# FTN_1769, Heat shock protein, HSP20 family, Francisella tularensis

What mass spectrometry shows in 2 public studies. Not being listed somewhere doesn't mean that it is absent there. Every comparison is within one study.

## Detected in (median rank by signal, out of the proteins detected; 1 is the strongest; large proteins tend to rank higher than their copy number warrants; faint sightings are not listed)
cultured cells — rank 460 of 1300 (1 study)

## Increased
membrane-enriched fraction of Francisella tularensis subsp. novicida U112 cultures | lpxD1 null mutant vs wild type, both at 18 °C | 2.7x (n=3)
membrane-enriched fraction of Francisella tularensis subsp. novicida U112 cultures | lpxD1 null mutant vs wild type, both at 21 °C | 2.3x (n=3)
membrane-enriched fraction of Francisella tularensis subsp. novicida U112 cultures | lpxD1 null mutant vs wild type, both at 25 °C | 3.6x (n=3)